# Shoot metabolites in the Arabidopsis thaliana mto1 mutant compared with wild-type Col-0

The mto1 (methionine over-accumulation 1) mutant carries a lesion in cystathionine gamma-synthase (CGS1), the first committed enzyme of methionine synthesis. The mutation removes the feedback control by which methionine-derived S-adenosylmethionine normally lowers CGS1 expression. Aerial parts of 18-day-old mutant and wild-type Col-0 seedlings grown on sucrose-containing agar were profiled by GC-TOF mass spectrometry.

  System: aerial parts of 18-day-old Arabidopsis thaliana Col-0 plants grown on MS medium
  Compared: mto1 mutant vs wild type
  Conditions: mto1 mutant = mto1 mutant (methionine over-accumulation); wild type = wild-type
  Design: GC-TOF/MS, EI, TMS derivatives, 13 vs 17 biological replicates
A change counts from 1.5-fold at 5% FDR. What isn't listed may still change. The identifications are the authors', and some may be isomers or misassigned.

Of 81 compounds compared, 8 were higher and 1 lower in “mto1 mutant” than in “wild type”.

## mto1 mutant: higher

| molecule | fold | replicates agreeing |
| --- | --- | --- |
| Homocysteine | 42x | 13/13 |
| Methionine | 32x | 13/13 |
| Methionine sulfone | 12x | 13/13 |
| Arginine | 2.2x | 13/13 |
| Ornithine | 2.1x | 13/13 |
| Fructose 6-phosphate | 1.9x | 13/13 |
| N-Acetylornithine | 1.8x | 13/13 |
| Malic acid | 1.5x | 13/13 |

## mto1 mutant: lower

| molecule | fold | replicates agreeing |
| --- | --- | --- |
| Pipecolic acid | 2.3x | 11/12 |

The strongest increases are in methionine, its precursor homocysteine and methionine sulfone, an oxidation product that may form partly during sample handling. Smaller rises affect the ornithine–arginine branch (ornithine, N-acetylornithine, arginine) and malic acid, and pipecolic acid, a lysine catabolite, falls.